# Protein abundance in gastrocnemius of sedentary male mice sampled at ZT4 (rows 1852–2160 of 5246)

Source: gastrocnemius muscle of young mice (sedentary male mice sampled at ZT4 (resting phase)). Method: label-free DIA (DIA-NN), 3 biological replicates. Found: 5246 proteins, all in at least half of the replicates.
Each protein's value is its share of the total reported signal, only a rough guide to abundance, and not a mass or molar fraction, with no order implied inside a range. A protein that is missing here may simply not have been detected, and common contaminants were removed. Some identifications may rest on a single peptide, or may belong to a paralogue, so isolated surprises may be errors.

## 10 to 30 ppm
2310002L09Rik, RIKEN cDNA 2310002L09 gene [Q14C20]
Ablim1, Actin-binding LIM protein 1 [E9Q9C7]
Acaa1a, 3-ketoacyl-CoA thiolase A, peroxisomal [Q921H8]
Acaca, Acetyl-CoA carboxylase 1 [Q5SWU9]
Ache, Acetylcholinesterase [P21836]
Acsf3, Malonate--CoA ligase ACSF3, mitochondrial [Q3URE1]
Acsl3, Fatty acid CoA ligase Acsl3 [Q9CZW4]
Acss1, Acetyl-coenzyme A synthetase 2-like, mitochondrial [Q99NB1]
Actr1b, Beta-centractin [Q8R5C5]
Adhfe1, Hydroxyacid-oxoacid transhydrogenase, mitochondrial [Q8R0N6]
Afg1l, AFG1-like ATPase [Q3V384]
Ahnak2, AHNAK nucleoprotein 2 [A0A7N9VR94]
Akap1, A-kinase anchor protein 1, mitochondrial [O08715]
Aldh5a1, Succinate-semialdehyde dehydrogenase, mitochondrial [Q8BWF0]
Alyref, THO complex subunit 4 [O08583]
Ankle2, Ankyrin repeat and LEM domain-containing protein 2 [Q6P1H6]
Anp32e, Acidic leucine-rich nuclear phosphoprotein 32 family member E [P97822]
Antkmt, Adenine nucleotide translocase lysine N-methyltransferase [Q501J2]
Ap2a2, AP-2 complex subunit alpha-2 [P17427]
Apod, Apolipoprotein D [P51910]
Aqp1, Aquaporin-1 [Q02013]
Arcn1, Coatomer subunit delta [Q5XJY5]
Arl1, ADP-ribosylation factor-like protein 1 [P61211]
Armc1, Armadillo repeat-containing protein 1 [Q9D7A8]
Bag2, BAG family molecular chaperone regulator 2 [Q91YN9]
C2cd2, C2 domain-containing protein 2 [E9Q3C1]
Cacng1, Voltage-dependent calcium channel gamma-1 subunit [O70578]
Cald1, Caldesmon 1 [E9QA15]
Carm1, Histone-arginine methyltransferase CARM1 [Q9WVG6]
Ccar2, Cell cycle and apoptosis regulator protein 2 [Q8VDP4]
Cd163, Scavenger receptor cysteine-rich type 1 protein M130 [Q2VLH6]
Cd38, ADP-ribosyl cyclase/cyclic ADP-ribose hydrolase 1 [P56528]
Cdc37, Hsp90 co-chaperone Cdc37 [Q61081]
Cept1, Choline/ethanolaminephosphotransferase 1 [Q8BGS7]
Cfh, Complement factor H [P06909]
Clic5, Chloride intracellular channel protein 5 [Q8BXK9]
Clptm1, Putative lipid scramblase CLPTM1 [Q8VBZ3]
Clptm1l, Lipid scramblase CLPTM1L [Q8BXA5]
Cmc1, COX assembly mitochondrial protein homolog [Q9CPZ8]
Coa7, Cytochrome c oxidase assembly factor 7 [Q921H9]
Copb1, Coatomer subunit beta [Q9JIF7]
Coq4, Ubiquinone biosynthesis protein COQ4 homolog, mitochondrial [Q8BGB8]
Coro1b, Coronin-1B [Q9WUM3]
Cox20, Cytochrome c oxidase assembly protein COX20, mitochondrial [Q9D7J4]
Cp, Ceruloplasmin [Q61147]
Cpne1, Copine-1 [Q8C166]
Cpne3, Copine-3 [Q8BT60]
Cpped1, Serine/threonine-protein phosphatase CPPED1 [Q8BFS6]
Crip2, Cysteine-rich protein 2 [Q9DCT8]
Crkl, Crk-like protein [P47941]
Csnk2b, Casein kinase II subunit beta [P67871]
Ctbp1, C-terminal-binding protein 1 [O88712]
Ctps1, CTP synthase 1 [P70698]
Cul1, Cullin-1 [Q9WTX6]
Cwc27, Spliceosome-associated protein CWC27 homolog [Q3TKY6]
Cyp27a1, Sterol 26-hydroxylase, mitochondrial [Q9DBG1]
Cyth2, Cytohesin-2 [P63034]
D17h6s53e, Uncharacterized protein C6orf47 homolog [Q9Z1R4]
Dazap1, DAZ-associated protein 1 [Q9JII5]
Dcun1d1, DCN1-like protein 1 [Q9QZ73]
Dennd4c, DENN domain-containing protein 4C [A6H8H2]
Dhrs11, Dehydrogenase/reductase SDR family member 11 [Q3U0B3]
Dnpep, Aspartyl aminopeptidase [Q9Z2W0]
Dpep1, Dipeptidase 1 [P31428]
Dph5, Diphthine methyl ester synthase [Q9CWQ0]
Drg2, Developmentally-regulated GTP-binding protein 2 [Q9QXB9]
Dusp28, Dual specificity phosphatase 28 [Q8BTR5]
Eea1, Early endosome antigen 1 [Q8BL66]
Eif2b5, Translation initiation factor eIF2B subunit epsilon [Q8CHW4]
Eif4h, Eukaryotic translation initiation factor 4H [Q9WUK2]
Elavl1, ELAV-like protein 1 [P70372]
Emc2, ER membrane protein complex subunit 2 [Q9CRD2]
Entpd1, Ectonucleoside triphosphate diphosphohydrolase 1 [Q8CDV7]
Epb41, Protein 4.1 [A0A068WAQ5]
Ergic1, Endoplasmic reticulum-Golgi intermediate compartment protein 1 [Q9DC16]
Erp29, Endoplasmic reticulum resident protein 29 [P57759]
Exoc3, Exocyst complex component 3 [Q6KAR6]
Exoc7, Exocyst complex component 7 [O35250]
F13a1, Coagulation factor XIII A chain [Q8BH61]
Fdps, Farnesyl pyrophosphate synthase [Q920E5]
Fetub, Fetuin-B [Q9QXC1]
Fkbp4, Peptidyl-prolyl cis-trans isomerase FKBP4 [P30416]
Fmo5, Flavin-containing monooxygenase 5 [P97872]
Fntb, Protein farnesyltransferase subunit beta [Q8K2I1]
Fsd1l, FSD1-like protein [Q8BYN5]
G3bp1, Ras GTPase-activating protein-binding protein 1 [P97855]
Ganab, Neutral alpha-glucosidase AB [A1A4T2]
Git2, ARF GTPase-activating protein GIT2 [Q9JLQ2]
Gls, Glutaminase kidney isoform, mitochondrial [D3Z7P3]
Gmfb, Glia maturation factor beta [Q9CQI3]
Gmps, GMP synthase [glutamine-hydrolyzing] [Q3THK7]
Gpc4, Glypican-4 [P51655]
Grn, Progranulin [P28798]
Hddc2, 5'-deoxynucleotidase HDDC2 [Q3SXD3]
Hdhd5, Haloacid dehalogenase-like hydrolase domain-containing 5 [Q91WM2]
Herc1, HECT-type E3 ubiquitin transferase [E9PZP8]
Herc4, Probable E3 ubiquitin-protein ligase HERC4 [Q6PAV2]
Hgs, Hepatocyte growth factor-regulated tyrosine kinase substrate [Q99LI8]
Hmga1, High mobility group protein HMG-I/HMG-Y [P17095]
Hnrnpdl, Heterogeneous nuclear ribonucleoprotein D-like [Q9Z130]
Hnrnpll, Heterogeneous nuclear ribonucleoprotein L-like [Q921F4]
Hnrnpul2, Heterogeneous nuclear ribonucleoprotein U-like protein 2 [Q00PI9]
Hsdl2, Hydroxysteroid dehydrogenase-like protein 2 [Q2TPA8]
Immp2l, Mitochondrial inner membrane protease subunit 2 [Q8BPT6]
Itga7, Integrin alpha-7 [G3X9Q1]
Itpr3, Inositol 1,4,5-trisphosphate-gated calcium channel ITPR3 [P70227]
Kcna7, Potassium voltage-gated channel subfamily A member 7 [Q17ST2]
Khdrbs1, KH domain-containing, RNA-binding, signal transduction-associated protein 1 [Q60749]
Kng2, Kininogen 2 [Q6S9I0]
Kpna6, Importin subunit alpha-7 [O35345]
Kyat3, Kynurenine--oxoglutarate transaminase 3 [Q71RI9]
Lamp2, Lysosome-associated membrane glycoprotein 2 [P17047]
Lhpp, Phospholysine phosphohistidine inorganic pyrophosphate phosphatase [Q9D7I5]
Lims1, LIM and senescent cell antigen-like-containing domain protein [E9QP62]
Lin7c, Protein lin-7 homolog C [O88952]
Lnpk, Endoplasmic reticulum junction formation protein lunapark [Q7TQ95]
Lrrc47, Leucine-rich repeat-containing protein 47 [E9PV22]
Lsm1, U6 snRNA-associated Sm-like protein LSm1 [Q8VC85]
Lsm3, U6 snRNA-associated Sm-like protein LSm3 [P62311]
Lyrm4, LYR motif-containing protein 4 [Q8K215]
Mapkapk5, MAP kinase-activated protein kinase 5 [O54992]
Mapre2, Microtubule-associated protein RP/EB family member 2 [Q8R001]
Matr3, Matrin-3 [Q8K310]
Mcam, Cell surface glycoprotein MUC18 [Q8R2Y2]
Mcpt4, Mast cell protease 4 [Q3UN88]
Mecp2, Methyl-CpG-binding protein 2 [Q9Z2D6]
Mettl26, Methyltransferase-like 26 [Q9DCS2]
Mff, Mitochondrial fission factor [A0A1S6GWF9]
Mfn2, Mitofusin-2 [Q80U63]
Mlycd, Malonyl-CoA decarboxylase, mitochondrial [Q99J39]
Mmgt1, ER membrane protein complex subunit 5 [Q8K273]
Mrpl4, Large ribosomal subunit protein uL4m [Q9DCU6]
Mrpl58, Large ribosomal subunit protein mL62 [Q8R035]
Mrps33, Small ribosomal subunit protein mS33 [Q9D2R8]
Mrps36, Mitochondrial ribosomal protein S36 [Q9D6T9]
Mrrf, Ribosome-recycling factor, mitochondrial [Q9D6S7]
mt-Nd2, NADH-ubiquinone oxidoreductase chain 2 [P03893]
Mtm1, Myotubularin [Q9Z2C5]
Mtx1, Metaxin-1 [A0A6I8MWZ8]
Mybbp1a, Myb-binding protein 1A [Q7TPV4]
Mycbp, c-Myc-binding protein [Q9EQS3]
Mydgf, Myeloid-derived growth factor [Q9CPT4]
Myo1e, Unconventional myosin-Ie [E9Q634]
Myof, Myoferlin [Q69ZN7]
Myorg, Myogenesis-regulating glycosidase [Q69ZQ1]
Naa15, N(alpha)-acetyltransferase 15, NatA auxiliary subunit [G3X8Y3]
Naa25, N-alpha-acetyltransferase 25, NatB auxiliary subunit [Q8BWZ3]
Napg, Gamma-soluble NSF attachment protein [Q9CWZ7]
Nbdy, Negative regulator of P-body association [A0A0N4SUI7]
Ndufaf1, Complex I intermediate-associated protein 30, mitochondrial [Q9CWX2]
Ndufaf5, Arginine-hydroxylase NDUFAF5, mitochondrial [A2APY7]
Nek9, Serine/threonine-protein kinase Nek9 [Q8K1R7]
Neu2, Sialidase-2 [Q9JMH3]
Nfu1, NFU1 iron-sulfur cluster scaffold homolog, mitochondrial [Q9QZ23]
Nit2, Omega-amidase NIT2 [Q9JHW2]
Nmnat3, Nicotinamide/nicotinic acid mononucleotide adenylyltransferase 3 [Q99JR6]
Nmt1, Glycylpeptide N-tetradecanoyltransferase 1 [O70310]
Nos1, Nitric oxide synthase 1 [F8WGF2]
Npepl1, Probable aminopeptidase NPEPL1 [Q6NSR8]
Nploc4, Nuclear protein localization protein 4 homolog [A0A991EQV5]
Nptn, Neuroplastin [P97300]
Nt5c1a, Cytosolic 5'-nucleotidase 1A [A3KFX0]
Nup155, Nuclear pore complex protein Nup155 [Q99P88]
Nup210, Nuclear pore membrane glycoprotein 210 [Q9QY81]
Nup85, Nuclear pore complex protein Nup85 [Q8R480]
Ocrl, Inositol polyphosphate 5-phosphatase OCRL [Q6NVF0]
Ogdhl, 2-oxoglutarate dehydrogenase-like, mitochondrial [B2RXT3]
Opa3, Optic atrophy 3 protein homolog [Q505D7]
Ormdl2, ORM1-like protein 2 [Q9CQZ0]
Osbpl9, Oxysterol-binding protein [A0A0A6YXH3]
Ostc, Oligosaccharyltransferase complex subunit OSTC [Q78XF5]
Ostf1, Osteoclast-stimulating factor 1 [Q62422]
Otud6b, Deubiquitinase OTUD6B [Q8K2H2]
Oxsm, 3-oxoacyl-[acyl-carrier-protein] synthase, mitochondrial [Q9D404]
Pals2, Protein PALS2 [Q9JLB0]
Parp1, Poly [ADP-ribose] polymerase [Q921K2]
Pcyt1a, Choline-phosphate cytidylyltransferase A [P49586]
Pcyt2, Ethanolamine-phosphate cytidylyltransferase [A2ABY3]
Pdcl3, Phosducin-like protein 3 [Q8BVF2]
Perm1, PGC-1 and ERR-induced regulator in muscle protein 1 [Q149B8]
Pfdn5, Prefoldin subunit 5 [Q9WU28]
Phgdh, D-3-phosphoglycerate dehydrogenase [Q61753]
Phlda3, Pleckstrin homology-like domain family A member 3 [Q9WV95]
Pip4p2, Type 2 phosphatidylinositol 4,5-bisphosphate 4-phosphatase [Q9CZX7]
Plg, Plasminogen [P20918]
Polr2i, DNA-directed RNA polymerase II subunit RPB9 [P60898]
Popdc2, Popdc2 protein [Q6P3F7]
Ppme1, Protein phosphatase methylesterase 1 [Q8BVQ5]
Ppp1r2, Protein phosphatase inhibitor 2 [Q9DCL8]
Ppp6r1, Serine/threonine-protein phosphatase 6 regulatory subunit 1 [Q7TSI3]
Pptc7, Protein phosphatase PTC7 homolog [Q6NVE9]
Prkag3, 5'-AMP-activated protein kinase subunit gamma-3 [Q8BGM7]
Prpf8, Pre-mRNA-processing-splicing factor 8 [Q99PV0]
Prpsap2, Phosphoribosyl pyrophosphate synthase-associated protein 2 [Q8R574]
Psma4, Proteasome subunit alpha type-4 [Q9R1P0]
Psma7, Proteasome subunit alpha type-7 [Q9Z2U0]
Psmb4, Proteasome subunit beta type-4 [P99026]
Psmb6, Proteasome subunit beta type-6 [Q60692]
Psme2, Proteasome activator complex subunit 2 [P97372]
Ptma, Prothymosin alpha [P26350]
Ptms, Ptms protein [Q66JR8]
Pycr2, Pyrroline-5-carboxylate reductase 2 [Q922Q4]
Pym1, Partner of Y14 and mago [Q8CHP5]
Q61934, Myosin heavy chain
Rab21, Ras-related protein Rab-21 [P35282]
Rabep1, Rab GTPase-binding effector protein 1 [O35551]
Rabl3, Rab-like protein 3 [Q9D4V7]
Rad50, DNA repair protein RAD50 [Q5SV02]
Rbm26, RNA-binding protein 26 [Q6NZN0]
Rcn2, Reticulocalbin-2 [Q8BP92]
Rer1, Protein RER1 [Q9CQU3]
Retreg3, Reticulophagy regulator 3 [Q9CQV4]
Rexo2, Oligoribonuclease, mitochondrial [Q9D8S4]
Rnf213, E3 ubiquitin-protein ligase RNF213 [E9Q555]
Rpap3, RNA polymerase II-associated protein 3 [Q9D706]
Rpl36a, Large ribosomal subunit protein eL42 [P83882]
Rtn3, Reticulon-3 [Q9ES97]
Ruvbl1, RuvB-like 1 [P60122]
S100a4, Protein S100-A4 [P07091]
Samhd1, Deoxynucleoside triphosphate triphosphohydrolase SAMHD1 [Q60710]
Sco2, Protein SCO2 homolog, mitochondrial [Q8VCL2]
Scoc, Short coiled-coil protein [Q78YZ6]
Sdf2, Stromal cell-derived factor 2 [Q9DCT5]
Sdhaf2, Succinate dehydrogenase assembly factor 2, mitochondrial [Q8C6I2]
Sec16a, Protein transport protein Sec16A [E9QAT4]
Sec24a, Protein transport protein Sec24A [Q3U2P1]
Sec24c, SEC24 homolog C, COPII coat complex component [A0A286YDI8]
Selenof, Selenoprotein F [Q9ERR7]
Selenow, Selenoprotein W [P63300]
Sema3c, Semaphorin-3C [Q62181]
Set, Protein SET [Q9EQU5]
Sfxn3, Sideroflexin-3 [Q91V61]
Sh3kbp1, SH3 domain-containing kinase-binding protein 1 [Q8R550]
Shmt1, Serine hydroxymethyltransferase, cytosolic [P50431]
Sirt3, NAD-dependent protein deacetylase sirtuin-3 [Q8R104]
Slc25a31, ADP/ATP translocase 4 [Q3V132]
Slc39a7, Zinc transporter SLC39A7 [Q31125]
Smox, Spermine oxidase [Q99K82]
Snrpa, U1 small nuclear ribonucleoprotein A [Q62189]
Sntb2, Beta-2-syntrophin [Q61235]
Snu13, NHP2-like protein 1 [Q9D0T1]
Snx12, Sorting nexin 12 [Q3TGS7]
Spag9, C-Jun-amino-terminal kinase-interacting protein 4 [B8X349]
Sppl2a, Signal peptide peptidase-like 2A [Q9JJF9]
Spta1, Spectrin alpha chain, erythrocytic 1 [P08032]
Srp72, Signal recognition particle subunit SRP72 [F8VQC1]
Stim2, Stromal interaction molecule 2 [P83093]
Stk38, Serine/threonine-protein kinase 38 [Q91VJ4]
Stk39, STE20/SPS1-related proline-alanine-rich protein kinase [Q9Z1W9]
Stxbp3, Syntaxin-binding protein 3 [Q60770]
Suox, Sulfite oxidase, mitochondrial [Q8R086]
Tacc2, Transforming, acidic coiled-coil containing protein 2 [E9Q8T1]
Tapt1, Transmembrane anterior posterior transformation protein 1 [Q4VBD2]
Tars2, Threonine--tRNA ligase, mitochondrial [Q3UQ84]
Tatdn1, Deoxyribonuclease TATDN1 [Q6P8M1]
Tefm, Transcription elongation factor, mitochondrial [Q5SSK3]
Them6, Protein THEM6 [Q80ZW2]
Timm10, Mitochondrial import inner membrane translocase subunit Tim10 [P62073]
Timm8b, Mitochondrial import inner membrane translocase subunit Tim8 B [P62077]
Timm9, Mitochondrial import inner membrane translocase subunit Tim9 [Q9WV98]
Tiprl, TIP41-like protein [Q8BH58]
Tkfc, Triokinase/FMN cyclase [Q8VC30]
Tma7, Translation machinery-associated protein 7 [Q8K003]
Tmed1, Transmembrane emp24 domain-containing protein 1 [Q3V009]
Tmed4, Transmembrane emp24 domain-containing protein 4 [Q8R1V4]
Tmem65, Transmembrane protein 65 [Q4VAE3]
Tmx3, Protein disulfide-isomerase TMX3 [Q8BXZ1]
Tom1l2, TOM1-like protein 2 [Q5SRX1]
Tomm34, Mitochondrial import receptor subunit TOM34 [Q9CYG7]
Tomm40, Mitochondrial import receptor subunit TOM40 homolog [Q9QYA2]
Tomm6, Mitochondrial import receptor subunit TOM6 homolog [Q9CQN3]
Tomm70, Mitochondrial import receptor subunit TOM70 [Q9CZW5]
Tpp1, Tripeptidyl-peptidase 1 [O89023]
Trappc9, Trafficking protein particle complex subunit 9 [Q3U0M1]
Trim28, Transcription intermediary factor 1-beta [Q62318]
Tsfm, Elongation factor Ts, mitochondrial [Q9CZR8]
Tsn, Translin [Q62348]
Uap1l1, UDP-N-acetylhexosamine pyrophosphorylase-like protein 1 [Q3TW96]
Ube2g2, Ubiquitin-conjugating enzyme E2 G2 [P60605]
Ube3a, Ubiquitin-protein ligase E3A [O08759]
Ubqln1, Ubiquilin-1 [Q8R317]
Ubxn6, UBX domain-containing protein 6 [Q99PL6]
Upf1, Regulator of nonsense transcripts 1 [Q9EPU0]
Use1, Vesicle transport protein USE1 [Q9CQ56]
Usp13, Ubiquitin carboxyl-terminal hydrolase 13 [Q5BKP2]
Usp19, Ubiquitin carboxyl-terminal hydrolase 19 [Q3UJD6]
Usp2, Ubiquitin carboxyl-terminal hydrolase 2 [O88623]
Usp24, Ubiquitin carboxyl-terminal hydrolase 24 [B1AY13]
Vmp1, Vacuole membrane protein 1 [Q99KU0]
Vps13a, Intermembrane lipid transfer protein VPS13A [Q5H8C4]
Vps36, Vacuolar protein-sorting-associated protein 36 [Q91XD6]
Xdh, Xanthine dehydrogenase/oxidase [Q00519]
Xrcc5, X-ray repair cross-complementing protein 5 [P27641]

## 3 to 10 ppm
Eif4g3, Eukaryotic translation initiation factor 4 gamma, 3 [A0A0N4SVL0]
Fubp1, Far upstream element-binding protein 1 [A0A0G2JGW9]
Gstt1, Glutathione S-transferase theta-1 [Q64471]
Hcfc1, Host cell factor 1 [Q61191]
Lamtor2, Ragulator complex protein LAMTOR2 [Q9JHS3]
Lmo7, LIM domain only 7 [E9PYF4]
Minpp1, Multiple inositol polyphosphate phosphatase 1 [Q9Z2L6]
Mrps30, Large ribosomal subunit protein mL65 [Q9D0G0]
Osbpl6, Oxysterol-binding protein [F8WIZ7]
Rabggtb, Geranylgeranyl transferase type-2 subunit beta [P53612]
Rdh14, Retinol dehydrogenase 14 [Q9ERI6]
Sbds, Ribosome maturation protein SBDS [P70122]
Sec11a, Signal peptidase complex catalytic subunit SEC11A [Q9R0P6]
Thnsl1, Threonine synthase-like 1 [Q8BH55]
Tmed7, Transmembrane emp24 domain-containing protein 7 [D3YZZ5]
Tomm5, Mitochondrial import receptor subunit TOM5 homolog [B1AXP6]